Guanine nucleotide-binding protein G(I)/G(S)/G(O) subunit gamma-13 (Gng13), Mus musculus

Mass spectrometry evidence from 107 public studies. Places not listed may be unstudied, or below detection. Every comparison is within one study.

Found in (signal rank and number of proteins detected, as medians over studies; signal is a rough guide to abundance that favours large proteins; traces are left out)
• olfactory bulb	#680 of 5200 (2 studies, 330 to 1000)
• cortex	#780 of 4600 (2 studies, 500 to 1100)
• frontal cortex	#770 of 4000 (2 studies, 380 to 1200)
• prefrontal cortex	#1200 of 6200 (3 studies, 320 to 2000)
• cerebellum	#1100 of 5700 (8 studies, middle half 780 to 1400)
• retina	#940 of 3000 (9 studies, middle half 570 to 1200)
• Purkinje cells	#950 of 2600 (1 study)
• hypothalamus	#1500 of 6300 (3 studies, 1500 to 2500)
• brain	#1600 of 5800 (31 studies, middle half 1300 to 2400)
• cerebral cortex	#1800 of 6300 (11 studies, middle half 1400 to 2500)
• striatum	#1900 of 6100 (6 studies, 1500 to 2800)
• motor cortex	#1200 of 2100 (1 study)
• hippocampus	#1800 of 4500 (25 studies, middle half 1300 to 2000)
• ventral tegmental area	#1600 of 3200 (1 study)
• thalamus	#3200 of 8800 (1 study)
• muscle	#2200 of 3500 (1 study)
• hippocampal CA pyramidal cell layer	#2500 of 3800 (1 study)
• forebrain	#3600 of 7600 (1 study)
• microglia	#4700 of 7700 (2 studies, 3100 to 6300)

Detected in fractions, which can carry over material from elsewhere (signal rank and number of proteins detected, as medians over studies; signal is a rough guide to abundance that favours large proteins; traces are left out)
• hippocampus, synaptic membranes	#350 of 2900 (1 study)
• prefrontal cortex, synaptic membranes	#430 of 3100 (1 study)
• striatum, synaptic membranes	#440 of 3000 (1 study)
• hippocampus, synaptosomes	#600 of 4000 (2 studies, 440 to 770)
• cerebellum, synaptic membranes	#760 of 3000 (1 study)
• brain, synaptic vesicles	#890 of 3100 (1 study)
• brain, synaptoneurosomes	#1100 of 4300 (1 study)
• cerebral cortex, synaptoneurosomes	#2100 of 8600 (1 study)

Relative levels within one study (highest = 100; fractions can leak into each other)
• cerebellum 100, cerebral cortex 79, hippocampus 47
• brain 100, liver 11, kidney 11
• brain 100
• olfactory bulb 100, cerebellum 52, frontal cortex 28, hippocampus 27, down to striatum 17

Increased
• 4 weeks vs 1 week of age, in brain of C57BL/6J mice: 6.1x (n=9)
• early diplotene vs late pachytene spermatocytes, in sorted male germ cells from mouse testis: 1.8x (n=3)

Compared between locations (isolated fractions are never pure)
• isolated brain endothelial cells vs full brain tissue, in Mus musculus: quantified only in Full brain (n=4)
• cerebellum vs hippocampus, males, in Mus musculus synaptic membranes: 2.3x lower (n=4)
• cerebellum vs frontal cortex, in Mus musculus: 1.7x higher (n=8)
• hippocampus vs cerebral cortex, in Mus musculus: 1.6x lower (n=16)
• kidney vs brain, in Mus musculus: 9.4x lower (n=2)
• liver vs brain, in Mus musculus: 9.2x lower (n=2)